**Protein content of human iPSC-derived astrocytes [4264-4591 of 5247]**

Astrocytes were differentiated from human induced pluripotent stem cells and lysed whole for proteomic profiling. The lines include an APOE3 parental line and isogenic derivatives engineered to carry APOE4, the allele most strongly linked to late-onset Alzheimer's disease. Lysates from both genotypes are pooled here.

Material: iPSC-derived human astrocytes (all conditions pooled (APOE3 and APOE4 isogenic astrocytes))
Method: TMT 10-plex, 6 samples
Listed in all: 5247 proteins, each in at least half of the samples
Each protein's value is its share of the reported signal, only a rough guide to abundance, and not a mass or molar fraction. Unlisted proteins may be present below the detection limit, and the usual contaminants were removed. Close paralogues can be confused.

YIF1B (Protein YIF1B): 6.4 ppm; MRTO4 (mRNA turnover protein 4 homolog): 6.4 ppm; ANAPC5 (Anaphase-promoting complex subunit 5): 6.4 ppm; LTBP3 (Latent-transforming growth factor beta-binding protein 3): 6.3 ppm; INIP (SOSS complex subunit C): 6.3 ppm; CTCF (Transcriptional repressor CTCF): 6.3 ppm; ABCA2 (ATP-binding cassette sub-family A member 2): 6.3 ppm; KIN (DNA/RNA-binding protein KIN17): 6.3 ppm; ANGPTL2 (Angiopoietin-related protein 2): 6.3 ppm; SP3 (Transcription factor Sp3): 6.3 ppm; SLC49A4 (Solute carrier family 49 member 4): 6.3 ppm; PDF (Peptide deformylase, mitochondrial): 6.3 ppm; STS (Steryl-sulfatase): 6.3 ppm; SVEP1 (Sushi, von Willebrand factor type A, EGF and pentraxin domain-containing protein 1): 6.3 ppm; CAMSAP2 (Calmodulin-regulated spectrin-associated protein 2): 6.3 ppm; KIF16B (Kinesin-like protein KIF16B): 6.3 ppm.
EML3 (Echinoderm microtubule-associated protein-like 3): 6.3 ppm; DCAF7 (DDB1- and CUL4-associated factor 7): 6.2 ppm; ZNF598 (E3 ubiquitin-protein ligase ZNF598): 6.2 ppm; EIF1 (Eukaryotic translation initiation factor 1): 6.2 ppm; RPA2 (Replication protein A 32 kDa subunit): 6.2 ppm; SEPHS1 (Selenide, water dikinase 1): 6.2 ppm; B3GAT3/ZBTB32/LZTS2 (Galactosylgalactosylxylosylprotein 3-beta-glucuronosyltransferase 3): 6.2 ppm; DSTYK (Dual serine/threonine and tyrosine protein kinase): 6.2 ppm; KIF4A (Chromosome-associated kinesin KIF4A): 6.2 ppm; USP28 (Ubiquitin carboxyl-terminal hydrolase 28): 6.2 ppm; ACAP2 (Arf-GAP with coiled-coil, ANK repeat and PH domain-containing protein 2): 6.2 ppm; RIPK1 (Receptor-interacting serine/threonine-protein kinase 1): 6.2 ppm; RETREG3 (Reticulophagy regulator 3): 6.2 ppm; ANKRD50 (Ankyrin repeat domain-containing protein 50): 6.2 ppm; PORCN (Protein-serine O-palmitoleoyltransferase porcupine): 6.2 ppm; HBS1L (HBS1-like protein): 6.2 ppm.
MTHFR (Methylenetetrahydrofolate reductase (NADPH)): 6.2 ppm; UNC45A (Protein unc-45 homolog A): 6.2 ppm; INPP5K (Inositol polyphosphate 5-phosphatase K): 6.1 ppm; LAYN (Layilin): 6.1 ppm; PTGR1 (Prostaglandin reductase 1): 6.1 ppm; RHBDD3 (Rhomboid domain-containing protein 3): 6.1 ppm; GULP1 (PTB domain-containing engulfment adapter protein 1): 6.1 ppm; CADM2 (Cell adhesion molecule 2): 6.1 ppm; ARHGEF9 (Rho guanine nucleotide exchange factor 9): 6.1 ppm; EFNB2 (Ephrin-B2): 6.1 ppm; PEX11A (Peroxisomal membrane protein 11A): 6.1 ppm; SMG6 (Telomerase-binding protein EST1A): 6.1 ppm; DDX28 (Probable ATP-dependent RNA helicase DDX28): 6.1 ppm; BTN2A1 (Butyrophilin subfamily 2 member A1): 6.1 ppm; MTFR1 (Mitochondrial fission regulator 1): 6 ppm; HDAC8 (Histone deacetylase 8): 6 ppm.
SYNC (Syncoilin): 6 ppm; DR1 (Protein Dr1): 6 ppm; OGFR (Opioid growth factor receptor): 6 ppm; CDK9 (Cyclin-dependent kinase 9): 6 ppm; SLAIN2 (SLAIN motif-containing protein 2): 6 ppm; NSUN4 (5-cytosine rRNA methyltransferase NSUN4): 6 ppm; IMPACT (Protein IMPACT): 6 ppm; ARHGAP10 (Rho GTPase-activating protein 10): 6 ppm; RIN1 (Ras and Rab interactor 1): 6 ppm; GRAMD4 (GRAM domain-containing protein 4): 6 ppm; COBL (Protein cordon-bleu): 5.9 ppm; GEMIN2 (Gem-associated protein 2): 5.9 ppm; ADAM17 (Disintegrin and metalloproteinase domain-containing protein 17): 5.9 ppm; LPGAT1 (Acyl-CoA:lysophosphatidylglycerol acyltransferase 1): 5.9 ppm; ARHGEF10 (Rho guanine nucleotide exchange factor 10): 5.9 ppm; BROX (BRO1 domain-containing protein BROX): 5.9 ppm.
WDR46 (WD repeat-containing protein 46): 5.9 ppm; GTF2H4 (General transcription factor IIH subunit 4): 5.9 ppm; PCF11 (Pre-mRNA cleavage complex 2 protein Pcf11): 5.8 ppm; MAP3K4 (Mitogen-activated protein kinase kinase kinase 4): 5.8 ppm; KCNJ6 (G protein-activated inward rectifier potassium channel 2): 5.8 ppm; ARFGEF2 (Brefeldin A-inhibited guanine nucleotide-exchange protein 2): 5.8 ppm; USP6NL (USP6 N-terminal-like protein): 5.8 ppm; ARFIP2 (Arfaptin-2): 5.8 ppm; RBM6 (RNA-binding protein 6): 5.8 ppm; AFG2B (ATPase family gene 2 protein homolog B): 5.8 ppm; VPS36 (Vacuolar protein-sorting-associated protein 36): 5.8 ppm; PTRH1 (Peptidyl-tRNA hydrolase): 5.8 ppm; FN3KRP (Ketosamine-3-kinase): 5.8 ppm; ULK2 (Serine/threonine-protein kinase ULK2): 5.8 ppm; DVL2 (Segment polarity protein dishevelled homolog DVL-2): 5.8 ppm; GTF2F1 (General transcription factor IIF subunit 1): 5.7 ppm.
ATAD3B (ATPase family AAA domain-containing protein 3B): 5.7 ppm; TMEM9 (Proton-transporting V-type ATPase complex assembly regulator TMEM9): 5.7 ppm; RALGAPA2 (Ral GTPase-activating protein subunit alpha-2): 5.7 ppm; SEZ6L2 (Seizure 6-like protein 2): 5.7 ppm; WDR13 (WD repeat-containing protein 13): 5.7 ppm; WWOX (WW domain-containing oxidoreductase): 5.7 ppm; MED24 (Mediator of RNA polymerase II transcription subunit 24): 5.7 ppm; DIP2A (Disco-interacting protein 2 homolog A): 5.7 ppm; PLAU (Urokinase-type plasminogen activator): 5.7 ppm; UXS1 (UDP-glucuronic acid decarboxylase 1): 5.7 ppm; EPPK1 (Epiplakin): 5.7 ppm; ZCRB1 (Zinc finger CCHC-type and RNA-binding motif-containing protein 1): 5.7 ppm; IMPA1 (Inositol monophosphatase 1): 5.6 ppm; ABCB10 (ATP-binding cassette sub-family B member 10, mitochondrial): 5.6 ppm; FBN1 (Fibrillin-1): 5.6 ppm; GAS2L1 (GAS2-like protein 1): 5.6 ppm.
PTX3 (Pentraxin-related protein PTX3): 5.6 ppm; CYTH3/CYTH2 (Cytohesin-3): 5.6 ppm; FHIP2B (FHF complex subunit HOOK-interacting protein 2B): 5.6 ppm; PPP1R2/PPP1R2B (Protein phosphatase inhibitor 2): 5.6 ppm; PBLD (Phenazine biosynthesis-like domain-containing protein): 5.6 ppm; SLC25A23 (Mitochondrial adenyl nucleotide antiporter SLC25A23): 5.6 ppm; TMTC4 (Protein O-mannosyl-transferase TMTC4): 5.6 ppm; USP30 (Ubiquitin carboxyl-terminal hydrolase 30): 5.6 ppm; SUCO (SUN domain-containing ossification factor): 5.5 ppm; NGDN (Neuroguidin): 5.5 ppm; MEX3A (RNA-binding protein MEX3A): 5.5 ppm; USP8 (Ubiquitin carboxyl-terminal hydrolase 8): 5.5 ppm; EP400 (E1A-binding protein p400): 5.5 ppm; FBLN5 (Fibulin-5): 5.5 ppm; ADCYAP1R1 (Pituitary adenylate cyclase-activating polypeptide type I receptor): 5.5 ppm; POLG (DNA polymerase subunit gamma-1): 5.5 ppm.
IFI30 (Gamma-interferon-inducible lysosomal thiol reductase): 5.5 ppm; CLCN5 (H(+)/Cl(-) exchange transporter 5): 5.5 ppm; STX6 (Syntaxin-6): 5.5 ppm; CMC4 (Cx9C motif-containing protein 4): 5.5 ppm; TM7SF3 (Transmembrane 7 superfamily member 3): 5.5 ppm; TMCC1 (Transmembrane and coiled-coil domains protein 1): 5.5 ppm; ABL1/ABL2 (Tyrosine-protein kinase ABL1): 5.5 ppm; PPAT (Amidophosphoribosyltransferase): 5.5 ppm; RNF11 (RING finger protein 11): 5.5 ppm; TBK1 (Serine/threonine-protein kinase TBK1): 5.5 ppm; DHX40 (Probable ATP-dependent RNA helicase DHX40): 5.5 ppm; DNAJC25 (DnaJ homolog subfamily C member 25): 5.4 ppm; GMPR2 (GMP reductase 2): 5.4 ppm; TLK2/TLK1 (Serine/threonine-protein kinase tousled-like 2): 5.4 ppm; PIN1 (Peptidyl-prolyl cis-trans isomerase NIMA-interacting 1): 5.4 ppm; GMEB2 (Glucocorticoid modulatory element-binding protein 2): 5.4 ppm.
FMNL3 (Formin-like protein 3): 5.4 ppm; NFYC (Nuclear transcription factor Y subunit gamma): 5.4 ppm; PFKFB2 (6-phosphofructo-2-kinase/fructose-2,6-bisphosphatase 2): 5.4 ppm; BRD8 (Bromodomain-containing protein 8): 5.4 ppm; MAN2C1 (Alpha-mannosidase 2C1): 5.4 ppm; SNX30 (Sorting nexin-30): 5.4 ppm; CDKAL1 (Threonylcarbamoyladenosine tRNA methylthiotransferase): 5.4 ppm; ZNF512B (Zinc finger protein 512B): 5.4 ppm; SARAF (Store-operated calcium entry-associated regulatory factor): 5.4 ppm; KAZN (Kazrin): 5.3 ppm; PTPRG (Receptor-type tyrosine-protein phosphatase gamma): 5.3 ppm; NTMT1 (N-terminal Xaa-Pro-Lys N-methyltransferase 1): 5.3 ppm; PSD3 (PH and SEC7 domain-containing protein 3): 5.3 ppm; GRAMD1A (Protein Aster-A): 5.3 ppm; MINK1 (Misshapen-like kinase 1): 5.3 ppm; MRM1 (rRNA methyltransferase 1, mitochondrial): 5.3 ppm.
PHF2 (Lysine-specific demethylase PHF2): 5.3 ppm; PRKAG2 (5'-AMP-activated protein kinase subunit gamma-2): 5.2 ppm; PJA2 (E3 ubiquitin-protein ligase Praja-2): 5.2 ppm; PARD6B (Partitioning defective 6 homolog beta): 5.2 ppm; CARD16 (Caspase recruitment domain-containing protein 16): 5.2 ppm; VPS50 (Syndetin): 5.2 ppm; CST3 (Cystatin-C): 5.2 ppm; KAT7 (Histone acetyltransferase KAT7): 5.2 ppm; CUL7 (Cullin-7): 5.2 ppm; PREX1 (Phosphatidylinositol 3,4,5-trisphosphate-dependent Rac exchanger 1 protein): 5.2 ppm; POGLUT2 (Protein O-glucosyltransferase 2): 5.2 ppm; IER3IP1 (Immediate early response 3-interacting protein 1): 5.2 ppm; ARID1B (AT-rich interactive domain-containing protein 1B): 5.2 ppm; SNCG (Gamma-synuclein): 5.2 ppm; NSUN2 (RNA cytosine C(5)-methyltransferase NSUN2): 5.2 ppm; UBR7 (Putative E3 ubiquitin-protein ligase UBR7): 5.1 ppm.
RNASEH2B (Ribonuclease H2 subunit B): 5.1 ppm; STXBP4 (Syntaxin-binding protein 4): 5.1 ppm; BRMS1L (Breast cancer metastasis-suppressor 1-like protein): 5.1 ppm; VCPIP1 (Deubiquitinating protein VCPIP1): 5.1 ppm; ATP9B (Probable phospholipid-transporting ATPase IIB): 5.1 ppm; ALKBH5 (RNA demethylase ALKBH5): 5.1 ppm; HYPK (Huntingtin-interacting protein K): 5.1 ppm; MYO19 (Unconventional myosin-XIX): 5.1 ppm; ARHGAP42 (Rho GTPase-activating protein 42): 5.1 ppm; TRIP4 (Activating signal cointegrator 1): 5.1 ppm; VMP1 (Vacuole membrane protein 1): 5.1 ppm; ZFAND2B (AN1-type zinc finger protein 2B): 5.1 ppm; CRTC1 (CREB-regulated transcription coactivator 1): 5.1 ppm; ILKAP (Integrin-linked kinase-associated serine/threonine phosphatase 2C): 5.1 ppm; EIPR1 (EARP and GARP complex-interacting protein 1): 5.1 ppm; EIF4ENIF1 (Eukaryotic translation initiation factor 4E transporter): 5.1 ppm.
TGFB1I1 (Transforming growth factor beta-1-induced transcript 1 protein): 5 ppm; CAPN7 (Calpain-7): 5 ppm; CC2D2A (Coiled-coil and C2 domain-containing protein 2A): 5 ppm; ALDH16A1 (Aldehyde dehydrogenase family 16 member A1): 5 ppm; TNIK (TRAF2 and NCK-interacting protein kinase): 5 ppm; ZFP62 (Zinc finger protein 62 homolog): 5 ppm; PGP (Glycerol-3-phosphate phosphatase): 5 ppm; IRGQ (Immunity-related GTPase family Q protein): 5 ppm; ARFGAP2 (ADP-ribosylation factor GTPase-activating protein 2): 5 ppm; LRCH4 (Leucine-rich repeat and calponin homology domain-containing protein 4): 5 ppm; METTL9 (Protein-L-histidine N-pros-methyltransferase): 5 ppm; LRRC41 (Leucine-rich repeat-containing protein 41): 5 ppm; CANT1 (Soluble calcium-activated nucleotidase 1): 5 ppm; DCK (Deoxycytidine kinase): 4.9 ppm; MORC2 (ATPase MORC2): 4.9 ppm; MAPK8IP3 (C-Jun-amino-terminal kinase-interacting protein 3): 4.9 ppm.
BOD1L1 (Biorientation of chromosomes in cell division protein 1-like 1): 4.9 ppm; ELP3 (Elongator complex protein 3): 4.9 ppm; CHD3 (Chromodomain-helicase-DNA-binding protein 3): 4.9 ppm; REPS1 (RalBP1-associated Eps domain-containing protein 1): 4.9 ppm; IRS2 (Insulin receptor substrate 2): 4.9 ppm; CCDC50 (Coiled-coil domain-containing protein 50): 4.9 ppm; TMEM67 (Meckelin): 4.9 ppm; ITPR1 (Inositol 1,4,5-trisphosphate-gated calcium channel ITPR1): 4.8 ppm; ZNF185 (Zinc finger protein 185): 4.8 ppm; CHD8 (Chromodomain-helicase-DNA-binding protein 8): 4.8 ppm; PDGFC (Platelet-derived growth factor C): 4.8 ppm; KMT2B (Histone-lysine N-methyltransferase 2B): 4.8 ppm; CIBAR1 (CBY1-interacting BAR domain-containing protein 1): 4.8 ppm; RYR3 (Ryanodine receptor 3): 4.8 ppm; PXDN (Peroxidasin homolog): 4.8 ppm; NFKB2 (Nuclear factor NF-kappa-B p100 subunit): 4.8 ppm.
MORC3 (MORC family CW-type zinc finger protein 3): 4.8 ppm; TMEM175 (Endosomal/lysosomal proton channel TMEM175): 4.8 ppm; PSPH (Phosphoserine phosphatase): 4.8 ppm; STAMBPL1 (AMSH-like protease): 4.8 ppm; DMAC1 (Distal membrane-arm assembly complex protein 1): 4.7 ppm; ENDOG (Endonuclease G, mitochondrial): 4.7 ppm; ERC2 (ERC protein 2): 4.7 ppm; ARPIN (Arpin): 4.7 ppm; MIGA1 (Mitoguardin 1): 4.7 ppm; VPS4B (Vacuolar protein sorting-associated protein 4B): 4.7 ppm; USP3 (Ubiquitin carboxyl-terminal hydrolase 3): 4.7 ppm; TTC28 (Tetratricopeptide repeat protein 28): 4.7 ppm; ITSN2 (Intersectin-2): 4.7 ppm; RHBDF1 (Inactive rhomboid protein 1): 4.7 ppm; ZPR1 (Zinc finger protein ZPR1): 4.7 ppm; PLAT (Tissue-type plasminogen activator): 4.6 ppm.
CLUH (Clustered mitochondria protein homolog): 4.6 ppm; CD2BP2 (CD2 antigen cytoplasmic tail-binding protein 2): 4.6 ppm; BRD1 (Bromodomain-containing protein 1): 4.6 ppm; GUCY1A2 (Guanylate cyclase soluble subunit alpha-2): 4.6 ppm; SETD1A (Histone-lysine N-methyltransferase SETD1A): 4.6 ppm; FNTA (Protein farnesyltransferase/geranylgeranyltransferase type-1 subunit alpha): 4.5 ppm; DERL2 (Derlin-2): 4.5 ppm; LZTR1 (Leucine-zipper-like transcriptional regulator 1): 4.5 ppm; MET (Hepatocyte growth factor receptor): 4.5 ppm; GPHN (Gephyrin): 4.5 ppm; PPP4C (Serine/threonine-protein phosphatase 4 catalytic subunit): 4.5 ppm; DNAJB9 (DnaJ homolog subfamily B member 9): 4.5 ppm; CBL (E3 ubiquitin-protein ligase CBL): 4.5 ppm; PIN4 (Peptidyl-prolyl cis-trans isomerase NIMA-interacting 4): 4.5 ppm; UCHL3 (Ubiquitin carboxyl-terminal hydrolase isozyme L3): 4.5 ppm; MED4 (Mediator of RNA polymerase II transcription subunit 4): 4.5 ppm.
NUDT8 (Mitochondrial coenzyme A diphosphatase NUDT8): 4.5 ppm; EXOSC1 (Exosome complex component CSL4): 4.5 ppm; PGM2L1 (Glucose 1,6-bisphosphate synthase): 4.5 ppm; ASAP1 (Arf-GAP with SH3 domain, ANK repeat and PH domain-containing protein 1): 4.5 ppm; CAMSAP1 (Calmodulin-regulated spectrin-associated protein 1): 4.5 ppm; SAP30L (Histone deacetylase complex subunit SAP30L): 4.5 ppm; BSCL2 (Seipin): 4.5 ppm; PPT2 (Lysosomal thioesterase PPT2): 4.5 ppm; SPC25 (Kinetochore protein Spc25): 4.5 ppm; BLTP2 (Bridge-like lipid transfer protein family member 2): 4.5 ppm; ZNF384 (Zinc finger protein 384): 4.5 ppm; MSRB2 (Methionine-R-sulfoxide reductase B2, mitochondrial): 4.5 ppm; RABGGTA (Geranylgeranyl transferase type-2 subunit alpha): 4.5 ppm; IFT74 (Intraflagellar transport protein 74 homolog): 4.5 ppm; ERBB4 (Receptor tyrosine-protein kinase erbB-4): 4.5 ppm; FOXK1 (Forkhead box protein K1): 4.5 ppm.
OSBPL11 (Oxysterol-binding protein-related protein 11): 4.4 ppm; SS18 (Protein SSXT): 4.4 ppm; ERI3 (ERI1 exoribonuclease 3): 4.4 ppm; ESF1 (ESF1 homolog): 4.4 ppm; SRCAP (Helicase SRCAP): 4.4 ppm; FGFR1 (Fibroblast growth factor receptor 1): 4.4 ppm; TPGS1 (Tubulin polyglutamylase complex subunit 1): 4.4 ppm; COMMD1 (COMM domain-containing protein 1): 4.4 ppm; SLC25A42 (Mitochondrial coenzyme A transporter SLC25A42): 4.4 ppm; CDH6 (Cadherin-6): 4.4 ppm; HEXIM1/HEXIM2 (Protein HEXIM1): 4.4 ppm; ADCY9 (Adenylate cyclase type 9): 4.4 ppm; GTF3C5 (General transcription factor 3C polypeptide 5): 4.4 ppm; TSR1 (Pre-rRNA-processing protein TSR1 homolog): 4.4 ppm; LSM1 (U6 snRNA-associated Sm-like protein LSm1): 4.4 ppm; AXL (Tyrosine-protein kinase receptor UFO): 4.4 ppm.
CER1 (Cerberus): 4.4 ppm; SERPINE1 (Plasminogen activator inhibitor 1): 4.3 ppm; ACP6 (Lysophosphatidic acid phosphatase type 6): 4.3 ppm; FAM20B (Glycosaminoglycan xylosylkinase): 4.3 ppm; KCNIP1 (A-type potassium channel modulatory protein KCNIP1): 4.3 ppm; INTS5 (Integrator complex subunit 5): 4.3 ppm; TMEM115 (Transmembrane protein 115): 4.3 ppm; KLC4 (Kinesin light chain 4): 4.3 ppm; ATF6 (Cyclic AMP-dependent transcription factor ATF-6 alpha): 4.3 ppm; EFCAB14 (EF-hand calcium-binding domain-containing protein 14): 4.3 ppm; HSPB8 (Heat shock protein beta-8): 4.3 ppm; SORL1 (Sortilin-related receptor): 4.3 ppm; TRIM5 (Tripartite motif-containing protein 5): 4.3 ppm; MMP2 (72 kDa type IV collagenase): 4.3 ppm; NTRK3 (NT-3 growth factor receptor): 4.3 ppm; GLT8D1 (Glycosyltransferase 8 domain-containing protein 1): 4.2 ppm.
PLCB3 (1-phosphatidylinositol 4,5-bisphosphate phosphodiesterase beta-3): 4.2 ppm; TAOK2 (Serine/threonine-protein kinase TAO2): 4.2 ppm; NLRP2 (NACHT, LRR and PYD domains-containing protein 2): 4.2 ppm; NAA25 (N-alpha-acetyltransferase 25, NatB auxiliary subunit): 4.2 ppm; HPS5 (BLOC-2 complex member HPS5): 4.2 ppm; HGH1 (Protein HGH1 homolog): 4.2 ppm; NCAPG2 (Condensin-2 complex subunit G2): 4.2 ppm; GALNT1 (Polypeptide N-acetylgalactosaminyltransferase 1): 4.2 ppm; KCTD5 (BTB/POZ domain-containing protein KCTD5): 4.2 ppm; STON2 (Stonin-2): 4.2 ppm; EVI5L (EVI5-like protein): 4.2 ppm; PARD3B (Partitioning defective 3 homolog B): 4.1 ppm; VPS37C (Vacuolar protein sorting-associated protein 37C): 4.1 ppm; POLR1G (DNA-directed RNA polymerase I subunit RPA34): 4.1 ppm; AMOT (Angiomotin): 4.1 ppm; PTPN12 (Tyrosine-protein phosphatase non-receptor type 12): 4.1 ppm.
NTRK2 (BDNF/NT-3 growth factors receptor): 4.1 ppm; TEAD1 (Transcriptional enhancer factor TEF-1): 4.1 ppm; PISD (Phosphatidylserine decarboxylase proenzyme, mitochondrial): 4.1 ppm; SV2A (Synaptic vesicle glycoprotein 2A): 4.1 ppm; ADCK1 (AarF domain-containing protein kinase 1): 4.1 ppm; PHYHIPL (Phytanoyl-CoA hydroxylase-interacting protein-like): 4.1 ppm; UBL7 (Ubiquitin-like protein 7): 4.1 ppm; IPO8 (Importin-8): 4.1 ppm; TMEM70 (Transmembrane protein 70, mitochondrial): 4.1 ppm; AAR2 (Protein AAR2 homolog): 4.1 ppm; COX11 (Cytochrome c oxidase assembly protein COX11, mitochondrial): 4.1 ppm; SCARF2 (Scavenger receptor class F member 2): 4.1 ppm; TMEM147 (BOS complex subunit TMEM147): 4.1 ppm; OSGEPL1 (tRNA N6-adenosine threonylcarbamoyltransferase, mitochondrial): 4.1 ppm; SNX21 (Sorting nexin-21): 4.1 ppm; RGMA (Repulsive guidance molecule A): 4.1 ppm.
AKTIP (AKT-interacting protein): 4.1 ppm; PRRC2B (Protein PRRC2B): 4 ppm; PIP5K1A (Phosphatidylinositol 4-phosphate 5-kinase type-1 alpha): 4 ppm; NEU3 (Sialidase-3): 4 ppm; PAXX (Protein PAXX): 4 ppm; PTDSS1 (Phosphatidylserine synthase 1): 4 ppm; FGF1 (Fibroblast growth factor 1): 4 ppm; NUDT4/NUDT4B (Diphosphoinositol polyphosphate phosphohydrolase 2): 4 ppm.